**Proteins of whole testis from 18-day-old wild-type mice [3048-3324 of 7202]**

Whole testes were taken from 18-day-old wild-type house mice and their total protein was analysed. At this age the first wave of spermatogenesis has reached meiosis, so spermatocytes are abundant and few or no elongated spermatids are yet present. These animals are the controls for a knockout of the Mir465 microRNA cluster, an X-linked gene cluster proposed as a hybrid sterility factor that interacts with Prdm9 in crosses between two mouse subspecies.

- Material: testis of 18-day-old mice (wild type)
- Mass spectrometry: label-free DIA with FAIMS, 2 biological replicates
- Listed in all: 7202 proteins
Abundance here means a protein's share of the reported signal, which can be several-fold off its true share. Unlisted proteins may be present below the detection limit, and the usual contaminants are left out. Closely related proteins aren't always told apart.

| rank | symbol | protein name | abundance (ppm) | detected in |
| --- | --- | --- | --- | --- |
| 3048 | Tubgcp3 | Gamma-tubulin complex component 3 | 36 | 2/2 |
| 3049 | Kti12 | Protein KTI12 homolog | 36 | 2/2 |
| 3050 | Srgap2 | SLIT-ROBO Rho GTPase-activating protein 2 | 36 | 2/2 |
| 3051 | Trappc13 | Trafficking protein particle complex subunit 13 | 36 | 2/2 |
| 3052 | Lmod1 | Leiomodin-1 | 35 | 2/2 |
| 3053 | Dars2 | Aspartate--tRNA ligase, mitochondrial | 35 | 2/2 |
| 3054 | Gdpd1 | Lysophospholipase D GDPD1 | 35 | 2/2 |
| 3055 | Gnl3 | Guanine nucleotide-binding protein-like 3 | 35 | 2/2 |
| 3056 | Supv3l1 | ATP-dependent RNA helicase SUPV3L1, mitochondrial | 35 | 2/2 |
| 3057 | Cd34 | Hematopoietic progenitor cell antigen CD34 | 35 | 2/2 |
| 3058 | Cd151 | CD151 antigen | 35 | 2/2 |
| 3059 | Cbfb | Core-binding factor subunit beta | 35 | 2/2 |
| 3060 | Plcb3 | 1-phosphatidylinositol 4,5-bisphosphate phosphodiesterase beta-3 | 35 | 2/2 |
| 3061 | Evl | Ena/VASP-like protein | 35 | 2/2 |
| 3062 | Arih1 | E3 ubiquitin-protein ligase ARIH1 | 35 | 2/2 |
| 3063 | LRWD1 | Leucine-rich repeat and WD repeat-containing protein 1 | 35 | 2/2 |
| 3064 | Nt5dc2 | 5'-nucleotidase domain containing 2 | 35 | 2/2 |
| 3065 | Abhd11 | sn-1-specific diacylglycerol lipase ABHD11 | 35 | 2/2 |
| 3066 | Gpcpd1 | Glycerophosphocholine phosphodiesterase GPCPD1 | 35 | 2/2 |
| 3067 | Txnl4a | Thioredoxin-like protein 4A | 35 | 2/2 |
| 3068 | Syne3 | Nesprin-3 | 35 | 2/2 |
| 3069 | Xpo6 | Exportin-6 | 35 | 2/2 |
| 3070 | Myl6b | Myosin light chain 6B | 35 | 2/2 |
| 3071 | Mov10l1 | RNA helicase Mov10l1 | 35 | 2/2 |
| 3072 | Katnal1 | Katanin p60 ATPase-containing subunit A-like 1 | 35 | 2/2 |
| 3073 | Ascc2 | Activating signal cointegrator 1 complex subunit 2 | 35 | 2/2 |
| 3074 | Mcrip1 | Mapk-regulated corepressor-interacting protein 1 | 35 | 2/2 |
| 3075 | Trmt5 | tRNA (guanine(37)-N(1))-methyltransferase | 35 | 2/2 |
| 3076 | Cdk9 | Cyclin-dependent kinase 9 | 35 | 2/2 |
| 3077 | Naa12 | N-terminal amino-acid N(alpha)-acetyltransferase NatA | 35 | 2/2 |
| 3078 | Dnmt3a | DNA (cytosine-5)-methyltransferase 3A | 35 | 2/2 |
| 3079 | Mtmr2 | Phosphatidylinositol-3,5-bisphosphate 3-phosphatase MTMR2 | 35 | 2/2 |
| 3080 | Rrp1 | Ribosomal RNA processing protein 1 homolog A | 35 | 2/2 |
| 3081 | Acta1 | Actin, alpha skeletal muscle | 35 | 2/2 |
| 3082 | Kif3b | Kinesin-like protein KIF3B | 35 | 2/2 |
| 3083 | Radil | Ras-associating and dilute domain-containing protein | 35 | 2/2 |
| 3084 | Atl2 | Atlastin-2 | 35 | 2/2 |
| 3085 | Ubxn7 | UBX domain-containing protein 7 | 35 | 2/2 |
| 3086 | Slc25a33 | Solute carrier family 25 member 33 | 35 | 2/2 |
| 3087 | Dennd4c | DENN domain-containing protein 4C | 35 | 2/2 |
| 3088 | Timm23 | Mitochondrial import inner membrane translocase subunit Tim23 | 35 | 2/2 |
| 3089 | Parva | Alpha-parvin | 35 | 2/2 |
| 3090 | Ybx2 | Y-box-binding protein 2 | 35 | 2/2 |
| 3091 | Selenom | Selenoprotein M | 34 | 2/2 |
| 3092 | Psme4 | Proteasome activator complex subunit 4 | 34 | 2/2 |
| 3093 | Exoc3l1 | Exocyst complex component 3-like protein | 34 | 2/2 |
| 3094 | Tdrd7 | Tudor domain-containing protein 7 | 34 | 2/2 |
| 3095 | Hexb | Beta-hexosaminidase subunit beta | 34 | 2/2 |
| 3096 | Aldoc | Fructose-bisphosphate aldolase C | 34 | 2/2 |
| 3097 | Rexo5 | RNA exonuclease 5 | 34 | 2/2 |
| 3098 | Tmem87a | Transmembrane protein 87A | 34 | 2/2 |
| 3099 | Dhrs13 | Dehydrogenase/reductase SDR family member 13 | 34 | 2/2 |
| 3100 | Sdsl | Serine dehydratase-like | 34 | 2/2 |
| 3101 | Ddx31 | ATP-dependent DNA helicase DDX31 | 34 | 2/2 |
| 3102 | Cd9 | CD9 antigen | 34 | 2/2 |
| 3103 | Gba1 | Lysosomal acid glucosylceramidase | 34 | 2/2 |
| 3104 | Fahd2a | Oxaloacetate tautomerase Fahd2a, mitochondrial | 34 | 2/2 |
| 3105 | Mindy1 | Ubiquitin carboxyl-terminal hydrolase MINDY-1 | 34 | 2/2 |
| 3106 | Tbk1 | Serine/threonine-protein kinase TBK1 | 34 | 2/2 |
| 3107 | Pls1 | Plastin-1 | 34 | 2/2 |
| 3108 | Gnpnat1 | Glucosamine 6-phosphate N-acetyltransferase | 34 | 2/2 |
| 3109 | Ppwd1 | Peptidylprolyl isomerase domain and WD repeat-containing protein 1 | 34 | 2/2 |
| 3110 | Sdhd | Succinate dehydrogenase [ubiquinone] cytochrome b small subunit, mitochondrial | 34 | 2/2 |
| 3111 | Dtnb | Dystrobrevin beta | 34 | 2/2 |
| 3112 | Rusf1 | RUS family member 1 | 34 | 2/2 |
| 3113 | Uxs1 | UDP-glucuronic acid decarboxylase 1 | 34 | 2/2 |
| 3114 | Ppp2r5c | Serine/threonine-protein phosphatase 2A 56 kDa regulatory subunit gamma isoform | 34 | 2/2 |
| 3115 | Ivns1abp | Influenza virus NS1A-binding protein homolog | 34 | 2/2 |
| 3116 | Cherp | Calcium homeostasis endoplasmic reticulum protein | 34 | 2/2 |
| 3117 | Mettl13 | eEF1A lysine and N-terminal methyltransferase | 34 | 2/2 |
| 3118 | Pdpk1 | 3-phosphoinositide-dependent protein kinase 1 | 34 | 2/2 |
| 3119 | Ddx10 | Probable ATP-dependent RNA helicase DDX10 | 34 | 2/2 |
| 3120 | Clec12b | C-type lectin domain family 12 member B | 34 | 2/2 |
| 3121 | Adi1 | Acireductone dioxygenase | 34 | 2/2 |
| 3122 | Tbc1d9b | TBC1 domain family member 9B | 34 | 2/2 |
| 3123 | Akt1 | RAC-alpha serine/threonine-protein kinase | 34 | 2/2 |
| 3124 | Cwf19l1 | CWF19-like protein 1 | 34 | 2/2 |
| 3125 | Clpx | ATP-dependent clpX-like chaperone, mitochondrial | 34 | 2/2 |
| 3126 | Chd1 | Chromodomain-helicase-DNA-binding protein 1 | 34 | 2/2 |
| 3127 | Cask | Peripheral plasma membrane protein CASK | 34 | 2/2 |
| 3128 | Psmb9 | Proteasome subunit beta type-9 | 34 | 2/2 |
| 3129 | Smarca2 | SWI/SNF-related matrix-associated actin-dependent regulator of chromatin subfamily A member 2 | 34 | 2/2 |
| 3130 | Slc7a1 | High affinity cationic amino acid transporter 1 | 34 | 2/2 |
| 3131 | Rwdd4 | RWD domain-containing protein 4 | 34 | 2/2 |
| 3132 | Caprin2 | Caprin-2 | 34 | 2/2 |
| 3133 | Ppp4r2 | Serine/threonine-protein phosphatase 4 regulatory subunit 2 | 34 | 2/2 |
| 3134 | Fam91a1 | Protein FAM91A1 | 34 | 2/2 |
| 3135 | Prpf38b | Pre-mRNA-splicing factor 38B | 34 | 2/2 |
| 3136 | Capn2 | Calpain-2 catalytic subunit | 34 | 2/2 |
| 3137 | Diablo | Diablo IAP-binding mitochondrial protein | 34 | 2/2 |
| 3138 | Ca7 | Carbonic anhydrase 7 | 34 | 2/2 |
| 3139 | Ovca2 | Esterase OVCA2 | 34 | 2/2 |
| 3140 | Wbp2 | WW domain-binding protein 2 | 34 | 2/2 |
| 3141 | Prkci | Protein kinase C iota type | 34 | 2/2 |
| 3142 | Dhx38 | RNA helicase | 34 | 2/2 |
| 3143 | Pex6 | Peroxisomal ATPase PEX6 | 34 | 2/2 |
| 3144 | Qrich1 | Transcriptional regulator QRICH1 | 34 | 2/2 |
| 3145 | Ddhd1 | Phospholipase DDHD1 | 34 | 2/2 |
| 3146 | Vtn | Vitronectin | 34 | 2/2 |
| 3147 | Iqgap2 | Ras GTPase-activating-like protein IQGAP2 | 34 | 2/2 |
| 3148 | Rab11fip3 | Rab11 family-interacting protein 3 | 34 | 2/2 |
| 3149 | Mthfr | Methylenetetrahydrofolate reductase (NADPH) | 33 | 2/2 |
| 3150 | Orc4 | Origin recognition complex subunit 4 | 33 | 2/2 |
| 3151 | Cnot6l | CCR4-NOT transcription complex subunit 6-like | 33 | 2/2 |
| 3152 | Dhtkd1 | 2-oxoadipate dehydrogenase complex component E1 | 33 | 2/2 |
| 3153 | Rptor | Regulatory-associated protein of mTOR | 33 | 2/2 |
| 3154 | Rnf114 | E3 ubiquitin-protein ligase RNF114 | 33 | 2/2 |
| 3155 | Eif2s3x | Eukaryotic translation initiation factor 2 subunit 3, X-linked | 33 | 2/2 |
| 3156 | Mrps15 | Small ribosomal subunit protein uS15m | 33 | 2/2 |
| 3157 | Nit1 | Deaminated glutathione amidase | 33 | 2/2 |
| 3158 | Gm8334 | Predicted gene 8334 | 33 | 2/2 |
| 3159 | Gale | UDP-glucose 4-epimerase | 33 | 2/2 |
| 3160 | Cdan1 | Codanin-1 | 33 | 2/2 |
| 3161 | Sec16a | Protein transport protein Sec16A | 33 | 2/2 |
| 3162 | Nol11 | Nucleolar protein 11 | 33 | 2/2 |
| 3163 | Ap1s2 | AP-1 complex subunit sigma-2 | 33 | 2/2 |
| 3164 | Hdac3 | Histone deacetylase 3 | 33 | 2/2 |
| 3165 | Rnf40 | E3 ubiquitin-protein ligase BRE1B | 33 | 2/2 |
| 3166 | Psmf1 | Proteasome inhibitor PI31 subunit | 33 | 2/2 |
| 3167 | Dlgap4 | Disks large-associated protein 4 | 33 | 2/2 |
| 3168 | Trappc9 | Trafficking protein particle complex subunit 9 | 33 | 2/2 |
| 3169 | Gabarapl2 | Gamma-aminobutyric acid receptor-associated protein-like 2 | 33 | 2/2 |
| 3170 | Arhgef2 | Rho guanine nucleotide exchange factor 2 | 33 | 2/2 |
| 3171 | Map3k4 | Mitogen-activated protein kinase kinase kinase 4 | 33 | 2/2 |
| 3172 | Rpl22l1 | Ribosomal protein eL22-like 1 | 33 | 2/2 |
| 3173 | Crip2 | Cysteine-rich protein 2 | 33 | 2/2 |
| 3174 | Exosc9 | Exosome complex component RRP45 | 33 | 2/2 |
| 3175 | Bcas2 | Pre-mRNA-splicing factor SPF27 | 33 | 2/2 |
| 3176 | Ctcf | Transcriptional repressor CTCF | 33 | 2/2 |
| 3177 | Rap2c | Ras-related protein Rap-2c | 33 | 2/2 |
| 3178 | Rps6ka5 | Ribosomal protein S6 kinase alpha-5 | 33 | 2/2 |
| 3179 | Ralgapa2 | Ral GTPase-activating protein subunit alpha-2 | 33 | 2/2 |
| 3180 | Rprd1b | Regulation of nuclear pre-mRNA domain-containing protein 1B | 33 | 2/2 |
| 3181 | Pcbd2 | Pterin-4-alpha-carbinolamine dehydratase 2 | 33 | 2/2 |
| 3182 | Iba57 | Iron-sulfur cluster assembly factor IBA57, mitochondrial | 33 | 2/2 |
| 3183 | Spg7 | Mitochondrial inner membrane m-AAA protease component paraplegin | 33 | 2/2 |
| 3184 | B2m | Beta-2-microglobulin | 33 | 2/2 |
| 3185 | Ift22 | Intraflagellar transport protein 22 homolog | 33 | 2/2 |
| 3186 | Exosc8 | Exosome complex component RRP43 | 33 | 2/2 |
| 3187 | Nck2 | Cytoplasmic protein NCK2 | 33 | 2/2 |
| 3188 | Exoc6 | Exocyst complex component 6 | 33 | 2/2 |
| 3189 | Magt1 | Dolichyl-diphosphooligosaccharide--protein glycosyltransferase subunit MAGT1 | 33 | 2/2 |
| 3190 | Cnpy4 | Protein canopy homolog 4 | 33 | 2/2 |
| 3191 | Stn1 | CST complex subunit STN1 | 33 | 2/2 |
| 3192 | Agl | Glycogen debranching enzyme | 33 | 2/2 |
| 3193 | Myo5a | Unconventional myosin-Va | 33 | 2/2 |
| 3194 | Jmy | Junction-mediating and -regulatory protein | 33 | 2/2 |
| 3195 | Zdhhc13 | Palmitoyltransferase ZDHHC13 | 33 | 2/2 |
| 3196 | Llgl1 | Lethal(2) giant larvae protein homolog 1 | 33 | 2/2 |
| 3197 | Gclm | Glutamate--cysteine ligase regulatory subunit | 33 | 2/2 |
| 3198 | Ciao2a | Cytosolic iron-sulfur assembly component 2A | 33 | 2/2 |
| 3199 | Pih1d1 | PIH1 domain-containing protein 1 | 33 | 2/2 |
| 3200 | Ubap2 | Ubiquitin-associated protein 2 | 33 | 2/2 |
| 3201 | Skic2 | Superkiller complex protein 2 | 33 | 2/2 |
| 3202 | Rel | Proto-oncogene c-Rel | 33 | 2/2 |
| 3203 | Paox | Peroxisomal N(1)-acetyl-spermine/spermidine oxidase | 33 | 2/2 |
| 3204 | N4bp2 | NEDD4 binding protein 2 | 33 | 2/2 |
| 3205 | Pgap1 | GPI inositol-deacylase | 33 | 2/2 |
| 3206 | Syngr1 | Synaptogyrin-1 | 33 | 2/2 |
| 3207 | Sf3a2 | Splicing factor 3A subunit 2 | 33 | 2/2 |
| 3208 | Fkbp8 | Peptidyl-prolyl cis-trans isomerase FKBP8 | 33 | 2/2 |
| 3209 | Krit1 | Krev interaction trapped protein 1 | 33 | 2/2 |
| 3210 | Dimt1 | Dimethyladenosine transferase | 32 | 2/2 |
| 3211 | Grsf1 | G-rich sequence factor 1 | 32 | 2/2 |
| 3212 | Ddx50 | ATP-dependent RNA helicase DDX50 | 32 | 2/2 |
| 3213 | Cep170b | Centrosomal protein of 170 kDa protein B | 32 | 2/2 |
| 3214 | Micu1 | Calcium uptake protein 1, mitochondrial | 32 | 2/2 |
| 3215 | Praf2 | PRA1 family protein 2 | 32 | 2/2 |
| 3216 | Mrpl22 | Large ribosomal subunit protein uL22m | 32 | 2/2 |
| 3217 | Vps41 | Vacuolar protein sorting-associated protein 41 homolog | 32 | 2/2 |
| 3218 | Irf2bp1 | Interferon regulatory factor 2-binding protein 1 | 32 | 2/2 |
| 3219 | Pcbp3 | Poly(rC)-binding protein 3 | 32 | 2/2 |
| 3220 | Mavs | Mitochondrial antiviral-signaling protein | 32 | 2/2 |
| 3221 | Tut4 | Terminal uridylyltransferase 4 | 32 | 2/2 |
| 3222 | Mphosph10 | U3 small nucleolar ribonucleoprotein protein MPP10 | 32 | 2/2 |
| 3223 | Bms1 | BMS1 homolog, ribosome assembly protein (Yeast) | 32 | 2/2 |
| 3224 | Tbc1d13 | TBC1 domain family member 13 | 32 | 2/2 |
| 3225 | Chmp1a | Charged multivesicular body protein 1a | 32 | 2/2 |
| 3226 | Stab1 | Stabilin-1 | 32 | 2/2 |
| 3227 | Stam2 | Signal transducing adapter molecule 2 | 32 | 2/2 |
| 3228 | Ngly1 | Peptide-N(4)-(N-acetyl-beta-glucosaminyl)asparagine amidase | 32 | 2/2 |
| 3229 | Ciapin1 | Anamorsin | 32 | 2/2 |
| 3230 | Naa10 | N-alpha-acetyltransferase 10 | 32 | 2/2 |
| 3231 | Mmaa | Methylmalonic aciduria type A homolog, mitochondrial | 32 | 2/2 |
| 3232 | P33monox | Putative monooxygenase p33MONOX | 32 | 2/2 |
| 3233 | Get4 | Golgi to ER traffic protein 4 homolog | 32 | 2/2 |
| 3234 | Pus10 | tRNA pseudouridine synthase Pus10 | 32 | 2/2 |
| 3235 | Meiob | Meiosis-specific with OB domain-containing protein | 32 | 2/2 |
| 3236 | Trim27 | Zinc finger protein RFP | 32 | 2/2 |
| 3237 | Bola1 | BolA-like protein 1 | 32 | 2/2 |
| 3238 | Wdr91 | WD repeat-containing protein 91 | 32 | 2/2 |
| 3239 | Prkd1 | Serine/threonine-protein kinase D1 | 32 | 2/2 |
| 3240 | Pop1 | Processing of 1, ribonuclease P/MRP family, (S. cerevisiae) | 32 | 2/2 |
| 3241 | Timm21 | Mitochondrial import inner membrane translocase subunit Tim21 | 32 | 2/2 |
| 3242 | Scaper | S phase cyclin A-associated protein in the ER | 32 | 2/2 |
| 3243 | Mpeg1 | Macrophage-expressed gene 1 protein | 32 | 2/2 |
| 3244 | Mia2 | Melanoma inhibitory activity protein 2 | 32 | 2/2 |
| 3245 | Tex14 | Inactive serine/threonine-protein kinase TEX14 | 32 | 2/2 |
| 3246 | Sorcs2 | VPS10 domain-containing receptor SorCS2 | 32 | 2/2 |
| 3247 | Ctsa | Lysosomal protective protein | 32 | 2/2 |
| 3248 | Ubr5 | E3 ubiquitin-protein ligase UBR5 | 32 | 2/2 |
| 3249 | Mrpl34 | Large ribosomal subunit protein bL34m | 32 | 2/2 |
| 3250 | Akr1b10 | Aldo-keto reductase family 1, member B10 (aldose reductase) | 32 | 2/2 |
| 3251 | Cwc27 | Spliceosome-associated protein CWC27 homolog | 32 | 2/2 |
| 3252 | Dctd | Deoxycytidylate deaminase | 32 | 2/2 |
| 3253 | Mcts1 | Malignant T-cell-amplified sequence 1 | 32 | 2/2 |
| 3254 | Gstt1 | Glutathione S-transferase theta-1 | 32 | 2/2 |
| 3255 | Tgfb1i1 | Transforming growth factor beta-1-induced transcript 1 protein | 32 | 2/2 |
| 3256 | Lclat1 | Lysocardiolipin acyltransferase 1 | 32 | 2/2 |
| 3257 | Denr | Density-regulated protein | 32 | 2/2 |
| 3258 | Fkbp15 | FK506-binding protein 15 | 32 | 2/2 |
| 3259 | Nudt10/Nudt11 | Diphosphoinositol polyphosphate phosphohydrolase 3-alpha | 32 | 2/2 |
| 3260 | Clip1 | CAP-Gly domain-containing linker protein 1 | 32 | 2/2 |
| 3261 | Ubr3 | E3 ubiquitin-protein ligase UBR3 | 32 | 2/2 |
| 3262 | Brk1 | Protein BRICK1 | 32 | 2/2 |
| 3263 | Plekhg5 | Pleckstrin homology domain-containing family G member 5 | 32 | 2/2 |
| 3264 | Oxa1l | Mitochondrial inner membrane protein OXA1L | 32 | 2/2 |
| 3265 | Myo9b | Unconventional myosin-IXb | 31 | 2/2 |
| 3266 | Aida | Axin interactor, dorsalization-associated protein | 31 | 2/2 |
| 3267 | Os9 | Protein OS-9 | 31 | 2/2 |
| 3268 | Lyrm4 | LYR motif-containing protein 4 | 31 | 2/2 |
| 3269 | Pold3 | DNA polymerase delta subunit 3 | 31 | 2/2 |
| 3270 | Wnk3 | Serine/threonine-protein kinase WNK3 | 31 | 2/2 |
| 3271 | Grwd1 | Glutamate-rich WD repeat-containing protein 1 | 31 | 2/2 |
| 3272 | Mlst8 | Target of rapamycin complex subunit LST8 | 31 | 2/2 |
| 3273 | Numb | Protein numb homolog | 31 | 2/2 |
| 3274 | Pard3 | Partitioning defective 3 homolog | 31 | 2/2 |
| 3275 | Kras | GTPase KRas | 31 | 2/2 |
| 3276 | Gfm2 | Ribosome-releasing factor 2, mitochondrial | 31 | 2/2 |
| 3277 | Rida | 2-iminobutanoate/2-iminopropanoate deaminase | 31 | 2/2 |
| 3278 | Mrpl58 | Large ribosomal subunit protein mL62 | 31 | 2/2 |
| 3279 | Lsm5 | U6 snRNA-associated Sm-like protein LSm5 | 31 | 2/2 |
| 3280 | Wdr75 | WD repeat-containing protein 75 | 31 | 2/2 |
| 3281 | Mrpl18 | Large ribosomal subunit protein uL18m | 31 | 2/2 |
| 3282 | H2-K1 | H-2 class I histocompatibility antigen, K-B alpha chain | 31 | 2/2 |
| 3283 | Znf512 | Zinc finger protein 512 | 31 | 2/2 |
| 3284 | Ssu72 | RNA polymerase II subunit A C-terminal domain phosphatase SSU72 | 31 | 2/2 |
| 3285 | Trappc11 | Trafficking protein particle complex subunit 11 | 31 | 2/2 |
| 3286 | Nelfa | Negative elongation factor A | 31 | 2/2 |
| 3287 | Mrpl9 | Large ribosomal subunit protein bL9m | 31 | 2/2 |
| 3288 | Zswim8 | Zinc finger SWIM domain-containing protein 8 | 31 | 2/2 |
| 3289 | Atg7 | Ubiquitin-like modifier-activating enzyme ATG7 | 31 | 2/2 |
| 3290 | Sugp1 | SURP and G-patch domain-containing protein 1 | 31 | 2/2 |
| 3291 | Commd9 | COMM domain-containing protein 9 | 31 | 2/2 |
| 3292 | Cog3 | Conserved oligomeric Golgi complex subunit 3 | 31 | 2/2 |
| 3293 | Serinc3 | Serine incorporator 3 | 31 | 2/2 |
| 3294 | Nrm | Nurim | 31 | 2/2 |
| 3295 | Sirt1 | NAD-dependent protein deacetylase sirtuin-1 | 31 | 2/2 |
| 3296 | Kif1b | Kinesin-like protein KIF1B | 31 | 2/2 |
| 3297 | Fxyd6 | FXYD domain-containing ion transport regulator 6 | 31 | 2/2 |
| 3298 | Dnajb6 | DnaJ homolog subfamily B member 6 | 31 | 2/2 |
| 3299 | Stag1 | Cohesin subunit SA-1 | 31 | 2/2 |
| 3300 | Armc6 | Armadillo repeat-containing protein 6 | 31 | 2/2 |
| 3301 | Thnsl2 | Threonine synthase-like 2 | 31 | 2/2 |
| 3302 | D2hgdh | D-2-hydroxyglutarate dehydrogenase, mitochondrial | 31 | 2/2 |
| 3303 | Cog2 | Conserved oligomeric Golgi complex subunit 2 | 31 | 2/2 |
| 3304 | Ylpm1 | YLP motif-containing protein 1 | 31 | 2/2 |
| 3305 | Coro1a | Coronin-1A | 31 | 2/2 |
| 3306 | Rtf1 | RNA polymerase-associated protein RTF1 homolog | 31 | 2/2 |
| 3307 | Camsap1 | Calmodulin-regulated spectrin-associated protein 1 | 31 | 2/2 |
| 3308 | Skic3 | Superkiller complex protein 3 | 31 | 2/2 |
| 3309 | Polr3a | DNA-directed RNA polymerase subunit | 31 | 2/2 |
| 3310 | Obsl1 | Obscurin-like protein 1 | 31 | 2/2 |
| 3311 | Ppp1r9a | Neurabin I | 31 | 2/2 |
| 3312 | Actr10 | Actin-related protein 10 | 31 | 2/2 |
| 3313 | Pom121 | Nuclear envelope pore membrane protein POM 121 | 31 | 2/2 |
| 3314 | Cpd | Carboxypeptidase D | 31 | 2/2 |
| 3315 | Zbtb8os | Protein archease | 31 | 2/2 |
| 3316 | Padi2 | Protein-arginine deiminase type-2 | 31 | 1/2 |
| 3317 | Maged1 | Melanoma-associated antigen D1 | 31 | 2/2 |
| 3318 | Tmem256 | Transmembrane protein 256 | 31 | 2/2 |
| 3319 | Prkacb | cAMP-dependent protein kinase catalytic subunit beta | 31 | 2/2 |
| 3320 | Exoc6b | Exocyst complex component 6B | 31 | 2/2 |
| 3321 | Mrpl24 | Large ribosomal subunit protein uL24m | 31 | 2/2 |
| 3322 | Atm | Serine-protein kinase ATM | 31 | 2/2 |
| 3323 | Tax1bp1 | Tax1-binding protein 1 homolog | 31 | 2/2 |
| 3324 | Cbl | E3 ubiquitin-protein ligase CBL | 31 | 2/2 |